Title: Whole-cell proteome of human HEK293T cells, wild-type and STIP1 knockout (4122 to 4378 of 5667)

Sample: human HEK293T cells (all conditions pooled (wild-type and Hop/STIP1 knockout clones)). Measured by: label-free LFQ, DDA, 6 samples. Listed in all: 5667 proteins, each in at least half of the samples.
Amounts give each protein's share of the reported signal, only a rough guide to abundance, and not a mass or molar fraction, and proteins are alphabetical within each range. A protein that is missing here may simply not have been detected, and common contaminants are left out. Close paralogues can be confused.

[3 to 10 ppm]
{"gene_name": "ACADS", "description": "Short-chain specific acyl-CoA dehydrogenase, mitochondrial"}
{"gene_name": "AGPAT1", "description": "1-acyl-sn-glycerol-3-phosphate acyltransferase alpha"}
{"gene_name": "AGTPBP1", "description": "Cytosolic carboxypeptidase 1"}
{"gene_name": "AIF1L", "description": "Allograft inflammatory factor 1-like"}
{"gene_name": "ANAPC16", "description": "Anaphase-promoting complex subunit 16"}
{"gene_name": "ANAPC4", "description": "Anaphase-promoting complex subunit 4"}
{"gene_name": "ANKRD52", "description": "Serine/threonine-protein phosphatase 6 regulatory ankyrin repeat subunit C"}
{"gene_name": "ANKRD54", "description": "Ankyrin repeat domain-containing protein 54"}
{"gene_name": "ARID4B", "description": "AT-rich interactive domain-containing protein 4B"}
{"gene_name": "ASCC1", "description": "Activating signal cointegrator 1 complex subunit 1"}
{"gene_name": "ASCC2", "description": "Activating signal cointegrator 1 complex subunit 2"}
{"gene_name": "ASF1B", "description": "Histone chaperone ASF1B"}
{"gene_name": "ATG9A", "description": "Autophagy-related protein 9A"}
{"gene_name": "ATP1A3", "description": "Sodium/potassium-transporting ATPase subunit alpha-3"}
{"gene_name": "ATP5MF", "description": "ATP synthase F(0) complex subunit f, mitochondrial"}
{"gene_name": "ATP6V0A2", "description": "V-type proton ATPase 116 kDa subunit a 2"}
{"gene_name": "ATP6V1F", "description": "V-type proton ATPase subunit F"}
{"gene_name": "B3GAT3", "description": "Galactosylgalactosylxylosylprotein 3-beta-glucuronosyltransferase 3"}
{"gene_name": "BAD", "description": "Bcl2-associated agonist of cell death"}
{"gene_name": "BARGIN", "description": "Bargin"}
{"gene_name": "BBX", "description": "HMG box transcription factor BBX"}
{"gene_name": "BCL7C", "description": "B-cell CLL/lymphoma 7 protein family member C"}
{"gene_name": "BLOC1S3", "description": "Biogenesis of lysosome-related organelles complex 1 subunit 3"}
{"gene_name": "BOLA1", "description": "BolA-like protein 1"}
{"gene_name": "BRAP", "description": "BRCA1-associated protein"}
{"gene_name": "BTN2A1", "description": "Butyrophilin subfamily 2 member A1"}
{"gene_name": "C15orf40", "description": "UPF0235 protein C15orf40"}
{"gene_name": "C19orf53", "description": "Leydig cell tumor 10 kDa protein homolog"}
{"gene_name": "CACTIN", "description": "Splicing factor Cactin"}
{"gene_name": "CAMSAP1", "description": "Calmodulin-regulated spectrin-associated protein 1"}
{"gene_name": "CAMSAP2", "description": "Calmodulin-regulated spectrin-associated protein 2"}
{"gene_name": "CBX4", "description": "E3 SUMO-protein ligase CBX4"}
{"gene_name": "CCDC50", "description": "Coiled-coil domain-containing protein 50"}
{"gene_name": "CCDC59", "description": "Thyroid transcription factor 1-associated protein 26"}
{"gene_name": "CCDC71", "description": "Coiled-coil domain-containing protein 71"}
{"gene_name": "CD320", "description": "CD320 antigen"}
{"gene_name": "CDC16", "description": "Cell division cycle protein 16 homolog"}
{"gene_name": "CDK7", "description": "Cyclin-dependent kinase 7"}
{"gene_name": "CDKN2C", "description": "Cyclin-dependent kinase 4 inhibitor C"}
{"gene_name": "CELF2", "description": "CUGBP Elav-like family member 2"}
{"gene_name": "CEP44", "description": "Centrosomal protein of 44 kDa"}
{"gene_name": "CHAC2", "description": "Glutathione-specific gamma-glutamylcyclotransferase 2"}
{"gene_name": "CHMP6", "description": "Charged multivesicular body protein 6"}
{"gene_name": "CIT", "description": "Citron Rho-interacting kinase"}
{"gene_name": "CLP1", "description": "Polyribonucleotide 5'-hydroxyl-kinase Clp1"}
{"gene_name": "CNOT4", "description": "CCR4-NOT transcription complex subunit 4"}
{"gene_name": "COBLL1", "description": "Cordon-bleu protein-like 1"}
{"gene_name": "COG4", "description": "Conserved oligomeric Golgi complex subunit 4"}
{"gene_name": "COX20", "description": "Cytochrome c oxidase assembly protein COX20, mitochondrial"}
{"gene_name": "CRIP2", "description": "Cysteine-rich protein 2"}
{"gene_name": "CRTC2", "description": "CREB-regulated transcription coactivator 2"}
{"gene_name": "CTNNAL1", "description": "Alpha-catulin"}
{"gene_name": "DIP2B", "description": "Disco-interacting protein 2 homolog B"}
{"gene_name": "DLG3", "description": "Disks large homolog 3"}
{"gene_name": "DNAJC21", "description": "DnaJ homolog subfamily C member 21"}
{"gene_name": "DNAJC5", "description": "DnaJ homolog subfamily C member 5"}
{"gene_name": "DTD1", "description": "D-aminoacyl-tRNA deacylase 1"}
{"gene_name": "ECD", "description": "Protein ecdysoneless homolog"}
{"gene_name": "ELF2", "description": "ETS-related transcription factor Elf-2"}
{"gene_name": "EPC1", "description": "Enhancer of polycomb homolog 1"}
{"gene_name": "EPHA2", "description": "Ephrin type-A receptor 2"}
{"gene_name": "ERCC5", "description": "DNA excision repair protein ERCC-5"}
{"gene_name": "ERLIN1", "description": "Erlin-1"}
{"gene_name": "FAM118B", "description": "Protein FAM118B"}
{"gene_name": "FAM241A", "description": "Uncharacterized protein FAM241A"}
{"gene_name": "FAM8A1", "description": "Protein FAM8A1"}
{"gene_name": "FARP2", "description": "FERM, ARHGEF and pleckstrin domain-containing protein 2"}
{"gene_name": "FNBP1", "description": "Formin-binding protein 1"}
{"gene_name": "FOXP1", "description": "Forkhead box protein P1"}
{"gene_name": "FPGS", "description": "Folylpolyglutamate synthase, mitochondrial"}
{"gene_name": "FSD1", "description": "Fibronectin type III and SPRY domain-containing protein 1"}
{"gene_name": "GATA6", "description": "Transcription factor GATA-6"}
{"gene_name": "GHITM", "description": "Growth hormone-inducible transmembrane protein"}
{"gene_name": "GINS1", "description": "DNA replication complex GINS protein PSF1"}
{"gene_name": "GOLGA5", "description": "Golgin subfamily A member 5"}
{"gene_name": "GOLGA7", "description": "Golgin subfamily A member 7"}
{"gene_name": "GPATCH1", "description": "G patch domain-containing protein 1"}
{"gene_name": "GPR89B/GPR89A", "description": "Golgi pH regulator B"}
{"gene_name": "GRK2", "description": "Beta-adrenergic receptor kinase 1"}
{"gene_name": "HARS2", "description": "Histidine--tRNA ligase, mitochondrial"}
{"gene_name": "HAUS8", "description": "HAUS augmin-like complex subunit 8"}
{"gene_name": "HELZ", "description": "Probable helicase with zinc finger domain"}
{"gene_name": "HERC4", "description": "Probable E3 ubiquitin-protein ligase HERC4"}
{"gene_name": "HIC2", "description": "Hypermethylated in cancer 2 protein"}
{"gene_name": "HMG20B", "description": "SWI/SNF-related matrix-associated actin-dependent regulator of chromatin subfamily E member 1-related"}
{"gene_name": "HMGCL", "description": "Hydroxymethylglutaryl-CoA lyase, mitochondrial"}
{"gene_name": "HPCAL1/HPCA", "description": "Hippocalcin-like protein 1"}
{"gene_name": "HSF1", "description": "Heat shock factor protein 1"}
{"gene_name": "HSPA12A", "description": "Heat shock 70 kDa protein 12A"}
{"gene_name": "HSPA2", "description": "Heat shock-related 70 kDa protein 2"}
{"gene_name": "HYCC1", "description": "Hyccin"}
{"gene_name": "IFI30", "description": "Gamma-interferon-inducible lysosomal thiol reductase"}
{"gene_name": "INA", "description": "Alpha-internexin"}
{"gene_name": "INTS6", "description": "Integrator complex subunit 6"}
{"gene_name": "IRF2BPL", "description": "Probable E3 ubiquitin-protein ligase IRF2BPL"}
{"gene_name": "IRF3", "description": "Interferon regulatory factor 3"}
{"gene_name": "ITGA2", "description": "Integrin alpha-2"}
{"gene_name": "KDM2B", "description": "Lysine-specific demethylase 2B"}
{"gene_name": "KDM5A", "description": "Lysine-specific demethylase 5A"}
{"gene_name": "KDM6A", "description": "Lysine-specific demethylase 6A"}
{"gene_name": "KHDC4", "description": "KH homology domain-containing protein 4"}
{"gene_name": "KIAA1671", "description": "Uncharacterized protein KIAA1671"}
{"gene_name": "KIF1B", "description": "Kinesin-like protein KIF1B"}
{"gene_name": "L3HYPDH", "description": "Trans-3-hydroxy-L-proline dehydratase"}
{"gene_name": "LAMTOR2", "description": "Ragulator complex protein LAMTOR2"}
{"gene_name": "LNPEP", "description": "Leucyl-cystinyl aminopeptidase"}
{"gene_name": "LYPLAL1", "description": "Lysophospholipase-like protein 1"}
{"gene_name": "LYRM4", "description": "LYR motif-containing protein 4"}
{"gene_name": "MAD2L1BP", "description": "MAD2L1-binding protein"}
{"gene_name": "MAP2K7", "description": "Dual specificity mitogen-activated protein kinase kinase 7"}
{"gene_name": "MAPKAPK3", "description": "MAP kinase-activated protein kinase 3"}
{"gene_name": "MARK3", "description": "MAP/microtubule affinity-regulating kinase 3"}
{"gene_name": "MBLAC2", "description": "Acyl-coenzyme A thioesterase MBLAC2"}
{"gene_name": "MBOAT2", "description": "Membrane-bound glycerophospholipid O-acyltransferase 2"}
{"gene_name": "MCU", "description": "Calcium uniporter protein, mitochondrial"}
{"gene_name": "MEA1", "description": "Male-enhanced antigen 1"}
{"gene_name": "MED23", "description": "Mediator of RNA polymerase II transcription subunit 23"}
{"gene_name": "METTL14", "description": "N(6)-adenosine-methyltransferase non-catalytic subunit METTL14"}
{"gene_name": "MICU2", "description": "Calcium uptake protein 2, mitochondrial"}
{"gene_name": "MIOS", "description": "GATOR2 complex protein MIOS"}
{"gene_name": "MIS18A", "description": "Protein Mis18-alpha"}
{"gene_name": "MLST8", "description": "Target of rapamycin complex subunit LST8"}
{"gene_name": "MMACHC", "description": "Cyanocobalamin reductase / alkylcobalamin dealkylase"}
{"gene_name": "MRPL33", "description": "Large ribosomal subunit protein bL33m"}
{"gene_name": "MRPL34", "description": "Large ribosomal subunit protein bL34m"}
{"gene_name": "MSL1", "description": "Male-specific lethal 1 homolog"}
{"gene_name": "MTFP1", "description": "Mitochondrial fission process protein 1"}
{"gene_name": "MTFR1", "description": "Mitochondrial fission regulator 1"}
{"gene_name": "MVB12A", "description": "Multivesicular body subunit 12A"}
{"gene_name": "MXRA7", "description": "Matrix-remodeling-associated protein 7"}
{"gene_name": "NAA30", "description": "N-alpha-acetyltransferase 30"}
{"gene_name": "NABP2", "description": "SOSS complex subunit B1"}
{"gene_name": "NAV1", "description": "Neuron navigator 1"}
{"gene_name": "NDUFA11", "description": "NADH dehydrogenase [ubiquinone] 1 alpha subcomplex subunit 11"}
{"gene_name": "NDUFB2", "description": "NADH dehydrogenase [ubiquinone] 1 beta subcomplex subunit 2, mitochondrial"}
{"gene_name": "NEDD1", "description": "Protein NEDD1"}
{"gene_name": "NEMP1", "description": "Nuclear envelope integral membrane protein 1"}
{"gene_name": "NEPRO", "description": "Nucleolus and neural progenitor protein"}
{"gene_name": "NFATC2IP", "description": "NFATC2-interacting protein"}
{"gene_name": "NFKB1", "description": "Nuclear factor NF-kappa-B p105 subunit"}
{"gene_name": "NFX1", "description": "Transcriptional repressor NF-X1"}
{"gene_name": "NFYC", "description": "Nuclear transcription factor Y subunit gamma"}
{"gene_name": "NGLY1", "description": "Peptide-N(4)-(N-acetyl-beta-glucosaminyl)asparagine amidase"}
{"gene_name": "NHSL3", "description": "NHS-like protein 3"}
{"gene_name": "NME7", "description": "Nucleoside diphosphate kinase homolog 7"}
{"gene_name": "NRF1", "description": "Nuclear respiratory factor 1"}
{"gene_name": "NSL1", "description": "Kinetochore-associated protein NSL1 homolog"}
{"gene_name": "NSUN6", "description": "tRNA (cytosine(72)-C(5))-methyltransferase NSUN6"}
{"gene_name": "NT5C2", "description": "Cytosolic purine 5'-nucleotidase"}
{"gene_name": "NT5C3B", "description": "7-methylguanosine phosphate-specific 5'-nucleotidase"}
{"gene_name": "ORC5", "description": "Origin recognition complex subunit 5"}
{"gene_name": "OS9", "description": "Protein OS-9"}
{"gene_name": "OXR1", "description": "Oxidation resistance protein 1"}
{"gene_name": "PAGR1", "description": "PAXIP1-associated glutamate-rich protein 1"}
{"gene_name": "PARG", "description": "Poly(ADP-ribose) glycohydrolase"}
{"gene_name": "PCID2", "description": "PCI domain-containing protein 2"}
{"gene_name": "PCLAF", "description": "PCNA-associated factor"}
{"gene_name": "PHKG2", "description": "Phosphorylase b kinase gamma catalytic chain, liver/testis isoform"}
{"gene_name": "PIK3C2A", "description": "Phosphatidylinositol 4-phosphate 3-kinase C2 domain-containing subunit alpha"}
{"gene_name": "PIP4K2B", "description": "Phosphatidylinositol 5-phosphate 4-kinase type-2 beta"}
{"gene_name": "PITHD1", "description": "PITH domain-containing protein 1"}
{"gene_name": "PKMYT1", "description": "Membrane-associated tyrosine- and threonine-specific cdc2-inhibitory kinase"}
{"gene_name": "POLB", "description": "DNA polymerase beta"}
{"gene_name": "POLE2", "description": "DNA polymerase epsilon subunit 2"}
{"gene_name": "POLR2M", "description": "DNA-directed RNA polymerase II subunit GRINL1A, isoforms 4/5"}
{"gene_name": "PPP2R5C", "description": "Serine/threonine-protein phosphatase 2A 56 kDa regulatory subunit gamma isoform"}
{"gene_name": "PPP4R1", "description": "Serine/threonine-protein phosphatase 4 regulatory subunit 1"}
{"gene_name": "PRPF18", "description": "Pre-mRNA-splicing factor 18"}
{"gene_name": "PSMD5", "description": "26S proteasome non-ATPase regulatory subunit 5"}
{"gene_name": "PSMG3", "description": "Proteasome assembly chaperone 3"}
{"gene_name": "PTDSS2", "description": "Phosphatidylserine synthase 2"}
{"gene_name": "PTPRG", "description": "Receptor-type tyrosine-protein phosphatase gamma"}
{"gene_name": "PURB", "description": "Transcriptional regulator protein Pur-beta"}
{"gene_name": "RAB29", "description": "Ras-related protein Rab-7L1"}
{"gene_name": "RABEPK", "description": "Rab9 effector protein with kelch motifs"}
{"gene_name": "RABGAP1L", "description": "Rab GTPase-activating protein 1-like"}
{"gene_name": "RAC3", "description": "Ras-related C3 botulinum toxin substrate 3"}
{"gene_name": "RAD54L2", "description": "Helicase ARIP4"}
{"gene_name": "RAP2B", "description": "Ras-related protein Rap-2b"}
{"gene_name": "RAPH1", "description": "Ras-associated and pleckstrin homology domains-containing protein 1"}
{"gene_name": "RBBP9", "description": "Serine hydrolase RBBP9"}
{"gene_name": "REPIN1", "description": "DNA-binding protein REPIN1"}
{"gene_name": "RIOK2", "description": "Serine/threonine-protein kinase RIO2"}
{"gene_name": "RNF169", "description": "E3 ubiquitin-protein ligase RNF169"}
{"gene_name": "RNF181", "description": "E3 ubiquitin-protein ligase RNF181"}
{"gene_name": "RNF25", "description": "E3 ubiquitin-protein ligase RNF25"}
{"gene_name": "RPAP2", "description": "Putative RNA polymerase II subunit B1 CTD phosphatase RPAP2"}
{"gene_name": "RPS6KB1", "description": "Ribosomal protein S6 kinase beta-1"}
{"gene_name": "SACS", "description": "Sacsin"}
{"gene_name": "SAP130", "description": "Histone deacetylase complex subunit SAP130"}
{"gene_name": "SCARB1", "description": "Scavenger receptor class B member 1"}
{"gene_name": "SCRN3", "description": "Secernin-3"}
{"gene_name": "SELENOM", "description": "Selenoprotein M"}
{"gene_name": "SFXN4", "description": "Sideroflexin-4"}
{"gene_name": "SGF29", "description": "SAGA-associated factor 29"}
{"gene_name": "SHC1", "description": "SHC-transforming protein 1"}
{"gene_name": "SIX1", "description": "Homeobox protein SIX1"}
{"gene_name": "SLC1A4", "description": "Neutral amino acid transporter A"}
{"gene_name": "SLC25A15", "description": "Mitochondrial ornithine transporter 1"}
{"gene_name": "SLC39A10", "description": "Zinc transporter ZIP10"}
{"gene_name": "SLC6A15", "description": "Sodium-dependent neutral amino acid transporter B(0)AT2"}
{"gene_name": "SMG1", "description": "Serine/threonine-protein kinase SMG1"}
{"gene_name": "SPG21", "description": "Maspardin"}
{"gene_name": "STK11IP", "description": "Serine/threonine-protein kinase 11-interacting protein"}
{"gene_name": "STOM", "description": "Stomatin"}
{"gene_name": "STX10", "description": "Syntaxin-10"}
{"gene_name": "STX6", "description": "Syntaxin-6"}
{"gene_name": "SUMO3", "description": "Small ubiquitin-related modifier 3"}
{"gene_name": "TADA3", "description": "Transcriptional adapter 3"}
{"gene_name": "TBC1D24", "description": "TBC1 domain family member 24"}
{"gene_name": "TBC1D9B", "description": "TBC1 domain family member 9B"}
{"gene_name": "TBCC", "description": "Tubulin-specific chaperone C"}
{"gene_name": "TBL1X", "description": "F-box-like/WD repeat-containing protein TBL1X"}
{"gene_name": "TEFM", "description": "Transcription elongation factor, mitochondrial"}
{"gene_name": "TEX11", "description": "Testis-expressed protein 11"}
{"gene_name": "TFDP1", "description": "Transcription factor Dp-1"}
{"gene_name": "THAP11", "description": "THAP domain-containing protein 11"}
{"gene_name": "TMEM177", "description": "Transmembrane protein 177"}
{"gene_name": "TMEM237", "description": "Transmembrane protein 237"}
{"gene_name": "TMUB2", "description": "Transmembrane and ubiquitin-like domain-containing protein 2"}
{"gene_name": "TNRC6A", "description": "Trinucleotide repeat-containing gene 6A protein"}
{"gene_name": "TOLLIP", "description": "Toll-interacting protein"}
{"gene_name": "TOM1L2", "description": "TOM1-like protein 2"}
{"gene_name": "TRMT61B", "description": "tRNA (adenine(58)-N(1))-methyltransferase, mitochondrial"}
{"gene_name": "TSEN15", "description": "tRNA-splicing endonuclease subunit Sen15"}
{"gene_name": "TSPAN3", "description": "Tetraspanin-3"}
{"gene_name": "TSSC4", "description": "U5 small nuclear ribonucleoprotein TSSC4"}
{"gene_name": "TTC19", "description": "Tetratricopeptide repeat protein 19, mitochondrial"}
{"gene_name": "TTC5", "description": "Tetratricopeptide repeat protein 5"}
{"gene_name": "TTI1", "description": "TELO2-interacting protein 1 homolog"}
{"gene_name": "TUBB3", "description": "Tubulin beta-3 chain"}
{"gene_name": "TUT4", "description": "Terminal uridylyltransferase 4"}
{"gene_name": "UBE2D1/UBE2D4", "description": "Ubiquitin-conjugating enzyme E2 D1"}
{"gene_name": "UBE2G1", "description": "Ubiquitin-conjugating enzyme E2 G1"}
{"gene_name": "UBE2H", "description": "Ubiquitin-conjugating enzyme E2 H"}
{"gene_name": "UBIAD1", "description": "UbiA prenyltransferase domain-containing protein 1"}
{"gene_name": "UNG", "description": "Uracil-DNA glycosylase"}
{"gene_name": "USP22", "description": "Ubiquitin carboxyl-terminal hydrolase 22"}
{"gene_name": "USP33", "description": "Ubiquitin carboxyl-terminal hydrolase 33"}
{"gene_name": "VKORC1L1", "description": "Vitamin K epoxide reductase complex subunit 1-like protein 1"}
{"gene_name": "VMA22", "description": "Vacuolar ATPase assembly protein VMA22"}
{"gene_name": "VPS13C", "description": "Intermembrane lipid transfer protein VPS13C"}
{"gene_name": "VPS35L", "description": "VPS35 endosomal protein-sorting factor-like"}
{"gene_name": "VPS39", "description": "Vam6/Vps39-like protein"}
{"gene_name": "VPS51", "description": "Vacuolar protein sorting-associated protein 51 homolog"}
{"gene_name": "WDR54", "description": "WD repeat-containing protein 54"}
{"gene_name": "XRCC4", "description": "DNA repair protein XRCC4"}
{"gene_name": "ZBTB7A", "description": "Zinc finger and BTB domain-containing protein 7A"}
{"gene_name": "ZCCHC3", "description": "Zinc finger CCHC domain-containing protein 3"}
{"gene_name": "ZCRB1", "description": "Zinc finger CCHC-type and RNA-binding motif-containing protein 1"}
{"gene_name": "ZFAND6", "description": "AN1-type zinc finger protein 6"}
{"gene_name": "ZHX1", "description": "Zinc fingers and homeoboxes protein 1"}
{"gene_name": "ZMYM1", "description": "Zinc finger MYM-type protein 1"}
{"gene_name": "ZNF121", "description": "Zinc finger protein 121"}
{"gene_name": "ZNF428", "description": "Zinc finger protein 428"}
{"gene_name": "ZNF592", "description": "Zinc finger protein 592"}
{"gene_name": "ZNF771", "description": "Zinc finger protein 771"}